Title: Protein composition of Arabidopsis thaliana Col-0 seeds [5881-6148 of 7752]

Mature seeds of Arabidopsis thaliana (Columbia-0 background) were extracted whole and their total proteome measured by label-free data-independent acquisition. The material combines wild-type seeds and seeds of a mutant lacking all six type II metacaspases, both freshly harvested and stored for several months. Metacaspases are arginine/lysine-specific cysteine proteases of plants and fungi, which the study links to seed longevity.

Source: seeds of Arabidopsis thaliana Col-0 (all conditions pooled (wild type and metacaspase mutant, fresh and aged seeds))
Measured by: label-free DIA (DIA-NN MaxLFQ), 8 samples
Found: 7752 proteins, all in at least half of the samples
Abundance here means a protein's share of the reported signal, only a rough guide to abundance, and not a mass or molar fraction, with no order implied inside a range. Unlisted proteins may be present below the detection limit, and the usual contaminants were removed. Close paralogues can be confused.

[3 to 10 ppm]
ABCC1 ABC transporter C family member 1 [Q9C8G9]
ABCG31 ABC transporter G family member 31 [Q7PC88]
ACA1 Calcium-transporting ATPase 1 [Q37145]
ACR1 ACT domain-containing protein ACR1 [Q9FHP1]
AEE4 Probable acyl-activating enzyme 4 [O80658]
AGD14 Probable ADP-ribosylation factor GTPase-activating protein AGD14 [Q8RXE7]
AGO5 Protein argonaute 5 [Q9SJK3]
AHL19 AT-hook motif nuclear-localized protein 19 [Q9SR17]
AL5 PHD finger protein ALFIN-LIKE 5 [Q5XEM9]
ALDH3I1 Aldehyde dehydrogenase family 3 member I1, chloroplastic [Q8W033]
AMY3 Alpha-amylase 3, chloroplastic [Q94A41]
ANTR5 Probable anion transporter 5 [Q9FKV1]
AP5M AP-5 complex subunit mu [Q8W0Z6]
APK4 Adenylyl-sulfate kinase 4, chloroplastic [Q84JF0]
APS3 ATP-sulfurylase 3, chloroplastic [O23324]
APS4 ATP sulfurylase 4, chloroplastic [Q9S7D8]
ARP6 Actin-related protein 6 [Q8LGE3]
ARPC3 Actin-related protein 2/3 complex subunit 3 [Q1ECJ7]
ASIL1 Trihelix transcription factor ASIL1 [Q9SYG2]
At1g01500 Uncharacterized protein At1g01500 [Q8GUH2]
At1g03350 BSD domain-containing protein [Q9ZVT6]
At1g03900 Uncharacterized protein At1g03900 [Q681Q7]
At1g04350 1-aminocyclopropane-1-carboxylate oxidase homolog 6 [P93824]
At1g04680 Probable pectate lyase 1 [Q940Q1]
At1g07440 Tropinone reductase homolog At1g07440 [P0DKI3]
At1g07700 Thioredoxin-like 4, chloroplastic [Q9C5C5]
At1g09920 Expressed protein [Q8L7A5]
At1g11330 G-type lectin S-receptor-like serine/threonine-protein kinase At1g11330 [Q9SXB8]
At1g12010 1-aminocyclopropane-1-carboxylate oxidase 3 [O65378]
At1g17220 Translation initiation factor IF-2, chloroplastic [Q9SHI1]
At1g21370 Transmembrane protein [F4HXZ8]
At1g23890 At1g23890/T23E23_13 [Q945M3]
At1g24267 At1g24268 [Q8GYC5]
At1g30130 AT1G30130 protein [Q9C6Z4]
At1g30240 Proline-, glutamic acid/leucine-rich protein [A8MQA6]
At1g34200 At1g34200/F23M19.12 [Q9ASQ9]
At1g43900 Probable protein phosphatase 2C 11 [Q8VZN9]
At1g48100 Polygalacturonase At1g48100 [Q949Z1]
At1g51410 NAD(P)-binding Rossmann-fold superfamily protein [Q4PSZ5]
At1g54610 Probable serine/threonine-protein kinase At1g54610 [Q9ZVM9]
At1g62600 Flavin-containing monooxygenase FMO GS-OX-like 4 [Q94BV5]
At1g69210 At1g69210/F4N2_11 [Q94JV0]
At1g78040 Allergen, putative [Q8LD45]
At2g18990 Thioredoxin domain-containing protein 9 homolog [O64628]
At2g26680 Expressed protein [O48783]
At2g27360 GDSL esterase/lipase At2g27360 [Q9ZQI3]
At2g28450 Zinc finger CCCH domain-containing protein 24 [Q8L7S3]
At2g30170 Probable protein phosphatase 2C 26 [O64730]
At2g32850 non-specific serine/threonine protein kinase [Q8H0Z0]
At2g43235 Phosphoribosylformylglycinamidine synthase [Q56Y19]
At2g43630 Nucleusenvelope protein [Q8VYY8]
At2g43670 At2g43670 [Q6IDB5]
At2g46780 At2g46780 [Q501B0]
At3g02220 Small acidic-like protein [Q9SRT8]
At3g04180 Germin-like protein subfamily 1 member 4 [Q9M8X4]
At3g06610 DNA-binding enhancer protein-like protein [Q9C901]
At3g07565 Histone H2A deubiquitinase (DUF3755) [F4JEH7]
At3g12590 ARM repeat superfamily protein [F4J9U2]
At3g13990 Dentin sialophosphoprotein, putative (DUF1296) [Q0WUK0]
At3g14040 Pectin lyase-like superfamily protein [Q9LVJ4]
At3g18230 At3g18230 [Q9LJQ7]
At3g18640 Zinc finger CCCH domain-containing protein 38 [Q9LIH5]
At3g19950 E3 ubiquitin-protein ligase RING1-like [Q8LPN7]
At3g23540 Alpha/beta-Hydrolases superfamily protein [A0A1I9LT44]
At3g26990 At3g26990 [Q66GK1]
At3g27325 GPI inositol-deacylase [F4IWG2]
At3g44820 BTB/POZ domain-containing protein At3g44820 [Q9FYC8]
At3g45900 At3g45900 [Q6IDC0]
At3g47910 Ubiquitin carboxyl-terminal hydrolase-related protein [F4JCR2]
At3g54085 At3g54082 [Q8GRX8]
At3g57790 Pectin lyase-like superfamily protein [F4J3I0]
At3g62010 Metal ion-binding protein [F4IX22]
At4g00755 F-box protein At4g00755 [Q8LG03]
At4g15955 Alpha/beta-Hydrolases superfamily protein [F4JKY3]
At4g16580 Probable protein phosphatase 2C 55 [Q9SUK9]
At4g20330 Transcription initiation factor IIE subunit beta [Q9SUP3]
At4g24810 Protein kinase superfamily protein [F4JRQ4]
At4g25290 DNA photolyase [F4JSJ6]
At4g27590 Heavy metal transport/detoxification superfamily protein [F4JJN9]
At4g28200 At4g28200 [Q9M0I7]
At4g28400 Probable protein phosphatase 2C 58 [Q93YW5]
At4g31570 Nucleoporin [A0A1P8B863]
At4g32900 peptidyl-tRNA hydrolase [F4JV77]
At4g33140 AT4g33140/F4I10_70 [Q93ZF7]
At4g36180 Probable LRR receptor-like serine/threonine-protein kinase At4g36180 [C0LGS2]
At5g09310 Probable gamma-secretase subunit PEN-2 [Q9FY84]
At5g09550 Guanosine nucleotide diphosphate dissociation inhibitor At5g09550 [Q9LXC0]
At5g11960 Probable magnesium transporter NIPA9 [Q8RWH8]
At5g13260 Myosin [Q8VZL1]
At5g15750 U3 small nucleolar ribonucleoprotein protein IMP3 [Q683D4]
At5g19900 AT5G19900 protein [B9DF92]
At5g22120 At5g22100 [Q9C576]
At5g24840 tRNA (guanine-N(7)-)-methyltransferase [Q8GXB7]
At5g25490 Ran BP2/NZF zinc finger-like superfamily protein [Q8GWD1]
At5g27490 Protein YIP [F4K4B8]
At5g27820 At5g27820 [Q8LDK5]
At5g49530 SIN-like family protein [Q9FGZ3]
At5g53180 Polypyrimidine tract-binding protein homolog 2 [Q9FGL9]
At5g54830 Cytochrome b561, DM13 and DOMON domain-containing protein At5g54830 [Q9FFU6]
At5g55860 WEB family protein At5g55860 [Q9LVQ4]
At5g62290 Chloride conductance regulatory protein ICln [Q9LVA7]
At5g65840 Thioredoxin superfamily protein [Q8L5Y8]
ATG3 Autophagy-related protein 3 [Q0WWQ1]
ATOBGM Probable GTP-binding protein OBGM, mitochondrial [F4HSD4]
ATP23 Mitochondrial inner membrane protease ATP23 [Q9SRP6]
ATU2AF35A U2 snRNP auxiliary factor small subunit [A8MRI1]
B'ZETA Serine/threonine protein phosphatase 2A 59 kDa regulatory subunit B' zeta isoform [Q9LVE2]
BGLU16 Beta-glucosidase 16 [Q9M1D0]
BSK9 Serine/threonine-protein kinase BSK [A0A178VBH8]
CAF1-7 Probable CCR4-associated factor 1 homolog 7 [Q9SKZ2]
CAMTA4 Calmodulin-binding transcription activator 4 [Q9FYG2]
CBSX2 CBS domain-containing protein CBSX2, chloroplastic [Q9C5D0]
CDS5 Phosphatidate cytidylyltransferase 5, chloroplastic [Q9M001]
CHR23 Probable ATP-dependent DNA helicase CHR23 [F4K128]
CKL5 Casein kinase 1-like protein 5 [Q9ZUP4]
CNX2 GTP 3',8-cyclase, mitochondrial [Q39055]
CNX3 Cyclic pyranopterin monophosphate synthase, mitochondrial [Q39056]
COX11 Cytochrome c oxidase assembly protein COX11, mitochondrial [Q8GWR0]
CPK28 Calcium-dependent protein kinase 28 [Q9FKW4]
CPK9 Calcium-dependent protein kinase 9 [Q38868]
CRRSP42/CRRSP43/CRRSP44/… Cysteine-rich repeat secretory protein 42 [P0CJ49]
CRWN2 Protein CROWDED NUCLEI 2 [Q9SAF6]
CWC16B Splicing factor YJU2 [Q9SHH1]
CXE13 Probable carboxylesterase 13 [Q9SMM9]
CYP40 Peptidyl-prolyl cis-trans isomerase CYP40 [Q9C566]
CYP71A19 Cytochrome P450 71A19 [Q9T0K0]
CYP71B35 Cytochrome P450 71B35 [Q9LIP5]
CYP721A1 Cytochrome P450, family 721, subfamily A, polypeptide 1 [Q9FRK4]
DIV2 Duplicated homeodomain-like superfamily protein [Q9LZ21]
DL4585C Poly(U)-specific endoribonuclease-B protein [F4JNE1]
DRG DUF7950 domain-containing protein [Q1G322]
DRP1D Phragmoplastin DRP1D [Q8S3C9]
DTX35 Protein DETOXIFICATION 35 [F4JTB3]
ECT3 YTH domain-containing protein ECT3 [F4K1Z0]
EDR2 Protein ENHANCED DISEASE RESISTANCE 2 [F4JSE7]
ENODL16 Early nodulin-like protein 16 [Q9MAC1]
ERDJ3A DnaJ protein ERDJ3A [Q9SR96]
EXO70F1 Exocyst subunit Exo70 family protein [F4K8Y6]
F13G24.180 Dentin sialophosphoprotein-like protein [Q9SD86]
F24G16.250 Nucleic acid-binding, OB-fold-like protein [Q9M1X8]
F26G5_140 At3g44190 [Q9LXP4]
F26K24.24 F26K24.24 protein [Q9SF04]
F4F15.330 At3g52220 [Q94JX8]
FC1 Ferrochelatase-1, chloroplastic/mitochondrial [P42043]
FIP2 FH protein interacting protein FIP2 [Q9SE95]
FKBP18 Peptidyl-prolyl cis-trans isomerase FKBP18, chloroplastic [Q9LM71]
FKBP20-2 Peptidyl-prolyl cis-trans isomerase FKBP20-2, chloroplastic [Q0WRJ7]
FLA2 Fasciclin-like arabinogalactan protein 2 [Q9SU13]
FMOGS-OX5 Flavin-containing monooxygenase FMO GS-OX5 [A8MRX0]
FOLB1 Dihydroneopterin aldolase 1 [Q9SF23]
FTB Protein farnesyltransferase subunit beta [Q38920]
FUT12 Putative fucosyltransferase-like protein [Q9FX97]
GAT1 Thioredoxin M3, chloroplastic [Q9SEU7]
GAUT8 Galacturonosyltransferase 8 [Q9LSG3]
GAUT9 Probable galacturonosyltransferase 9 [Q9FWA4]
GET3C ATPase GET3C [Q5XF80]
GK3 Guanylate kinase 3, chloroplastic [Q94JM2]
GLOX1 Aldehyde oxidase GLOX1 [Q9FYG4]
GN ARF guanine-nucleotide exchange factor GNOM [Q42510]
GTS1 WD repeat-containing protein GTS1 [Q944S2]
HDA5 Histone deacetylase 5 [Q8RX28]
HHL1 Protein HHL1, chloroplastic [Q8LDL0]
HMGB4 High mobility group B protein 4 [Q42344]
HRD1A ERAD-associated E3 ubiquitin-protein ligase HRD1A [Q9LW77]
HSP23.5 23.5 kDa heat shock protein, mitochondrial [Q9FGM9]
INDH Iron-sulfur protein required for NADH dehydrogenase, mitochondrial [O49472]
IP5P1 Type I inositol polyphosphate 5-phosphatase 1 [Q84MA2]
IRP1 AT3g07170/T1B9_17 [Q9SFU7]
ISPE 4-diphosphocytidyl-2-C-methyl-D-erythritol kinase, chloroplastic [O81014]
JAL35 Jacalin-related lectin 35 [O04309]
KEA1 K(+) efflux antiporter 1, chloroplastic [Q9ZTZ7]
KLCR1 Protein KINESIN LIGHT CHAIN-RELATED 1 [O81629]
LARP6A La-related protein 6A [Q94A38]
LECRK19 L-type lectin-domain containing receptor kinase I.9 [Q9LSR8]
LHCA1 Chlorophyll a-b binding protein 6, chloroplastic [Q01667]
LLR1 Di-glucose binding protein with Leucine-rich repeat domain-containing protein [F4ICJ5]
LPA1 Protein LOW PSII ACCUMULATION 1, chloroplastic [Q9SRY4]
LUG Transcriptional corepressor LEUNIG [Q9FUY2]
M3KE1 MAP3K epsilon protein kinase 1 [Q9LJD8]
MAGL1 Alpha/beta-Hydrolases superfamily protein [O04083]
MAIL1 Protein MAIN-LIKE 1 [Q9SK32]
MAJ23.70 Centromere protein O [F4KI97]
MED16 Mediator of RNA polymerase II transcription subunit 16 [F4JGZ1]
MED20A Mediator of RNA polymerase II transcription subunit 20a [Q6NPF4]
MEX1 Maltose excess protein 1, chloroplastic [Q9LF50]
MFB13.23 Leucine-rich repeat (LRR) family protein [F4K217]
MKK4 Mitogen-activated protein kinase kinase 4 [O80397]
MKP1 Protein-tyrosine-phosphatase MKP1 [Q9C5S1]
MNC17.12 Myosin heavy chain-like protein [F4KHT9]
MNS5 Alpha-mannosidase I MNS5 [Q9SXC9]
MPK1 Mitogen-activated protein kinase 1 [Q39021]
MPP10 M phase phosphoprotein 10 [Q9FJY5]
MQJ16.2 ZPR1 zinc-finger domain protein [F4K9W6]
MQL5.26 Sphingomyelin phosphodiesterase [F4JX48]
MSRB3 Peptide methionine sulfoxide reductase B3 [Q9M0Z6]
MTERF14 F8K4.20 protein [O80705]
MUD21.12 Ribosomal protein L25/Gln-tRNA synthetase, anti-codon-binding domain-containing protein [Q9FKZ4]
MUR3 Xyloglucan galactosyltransferase MUR3 [Q7XJ98]
MXI10.2 Alpha/beta-Hydrolases superfamily protein [F4KA67]
MXI22.1 AT5g50310/MXI22_1 [Q945N1]
NAGS1 Probable amino-acid acetyltransferase NAGS1, chloroplastic [Q84JF4]
NFD4 Protein NUCLEAR FUSION DEFECTIVE 4 [F4I9E1]
NHX4 Sodium/hydrogen exchanger 4 [Q8S397]
NLP9 Protein NLP9 [Q9M1B0]
NPC1 Non-specific phospholipase C1 [Q8L7Y9]
NPF4.1 Protein NRT1/ PTR FAMILY 4.1 [Q9LSF0]
NRPB4 DNA-directed RNA polymerase II subunit 4 [O48890]
P4H1 Prolyl 4-hydroxylase 1 [Q9ZW86]
PAE9 Pectin acetylesterase 9 [B9DFR3]
PAM71-HL Protein PAM71-homolog, chloroplastic [Q9T0H9]
PCN WD repeat-containing protein PCN [Q8RXU6]
PDLP1 Plasmodesmata-located protein 1 [Q8GXV7]
PDLP2 Plasmodesmata-located protein 2 [Q6NM73]
PDP2 PWWP domain-containing protein 2 [Q9SF36]
PER19 Peroxidase 19 [O22959]
PEX2 Peroxisome biogenesis protein 2 [Q9CA86]
PEX6 Peroxisomal ATPase PEX6 [Q8RY16]
PGPS2 CDP-diacylglycerol--glycerol-3-phosphate 3-phosphatidyltransferase 2 [Q9M2W3]
PHOX4 Protein PHOX4 [F4JTI1]
PIS1 CDP-diacylglycerol--inositol 3-phosphatidyltransferase 1 [Q8LBA6]
PLP3B Thioredoxin domain-containing protein PLP3B [Q8LCV1]
PNM1 Small ribosomal subunit protein mL104 (rPPR9) [Q9FME4]
POLD1 DNA polymerase delta catalytic subunit [Q9LVN7]
PRORP3 Proteinaceous RNase P 3 [F4JKB6]
PRP4KA Serine/threonine-protein kinase PRP4 homolog [Q8RWN3]
PRT6 E3 ubiquitin-protein ligase PRT6 [F4KCC2]
PTI12 PTI1-like tyrosine-protein kinase 2 [O49339]
RAD23C Ubiquitin receptor RAD23c [Q84L31]
RAR1 Cysteine and histidine-rich domain-containing protein RAR1 [Q9SE33]
RDM4 RNA-directed DNA methylation 4 [Q8GYP3]
RIBA3 Monofunctional riboflavin biosynthesis protein RIBA 3, chloroplastic [Q9FN89]
RNR1 Ribonucleoside-diphosphate reductase large subunit [Q9SJ20]
RPL19C Large ribosomal subunit protein eL19y [P49693]
RPL35AC/RPL35AA Large ribosomal subunit protein eL33y [Q9C912]
RTNLB8 Reticulon-like protein B8 [Q9SS37]
RUG3 RCC1 domain-containing protein RUG3, mitochondrial [Q9FJG9]
SAC4 Phosphoinositide phosphatase SAC4 [Q7XZU1]
SAT5 Serine acetyltransferase 5 [Q42538]
SGPP Haloacid dehalogenase-like hydrolase domain-containing protein Sgpp [Q9ZVJ5]
SGT1A Protein SGT1 homolog A [Q9SUR9]
SKS16 SKU5 similar 16 [A0A1P8B128]
SRF6 Protein STRUBBELIG-RECEPTOR FAMILY 6 [Q9C8M9]
SSU72 RNA polymerase II subunit A C-terminal domain phosphatase SSU72 [A0A1P8AMK1]
SUC2 Sucrose transport protein SUC2 [Q39231]
SUC5 Sucrose transport protein SUC5 [Q9C8X2]
SURF1 Surfeit locus protein 1 [Q9SE51]
SYP31 Syntaxin-31 [Q9FFK1]
T16K5.230 Glycosyl hydrolase family protein 43 [Q9M2X0]
T2E22.37 Large ribosomal subunit protein uL10c [Q9LHH1]
TBP1 TATA-box-binding protein 1 [P28147]
TFCA Tubulin-folding cofactor A [O04350]
TFIIB2 Transcription initiation factor IIB-2 [Q9SS44]
THY-1 Bifunctional dihydrofolate reductase-thymidylate synthase 1 [Q05762]
TIM14-1 Mitochondrial import inner membrane translocase subunit TIM14-1 [Q8RV04]
TMS Transducin family protein / WD-40 repeat family protein [F4K0R0]
TPS9 Probable alpha,alpha-trehalose-phosphate synthase [UDP-forming] 9 [Q9LRA7]
TTG1 Protein TRANSPARENT TESTA GLABRA 1 [Q9XGN1]
TUN UDP-glycosyltransferase TURAN [Q8L7M0]
UBC3 Ubiquitin-conjugating enzyme E2 3 [P42746]
UGT73B4 UDP-glycosyltransferase 73B4 [Q7Y232]
UKL4 Uridine kinase-like protein 4 [O65583]
UPL4 E3 ubiquitin-protein ligase UPL4 [Q9LYZ7]
URGT4 UDP-rhamnose/UDP-galactose transporter 4 [Q8RWW7]
UXS4 UDP-glucuronic acid decarboxylase 4 [Q8S8T4]
VLN1 Villin-1 [O81643]
VTE7 Alpha/beta hydrolase domain-containing protein VTE7 [Q84JL7]
XYLT Beta-1,2-xylosyltransferase [Q9LDH0]
Y3IP1 Ycf3-interacting protein 1, chloroplastic [Q9LU01]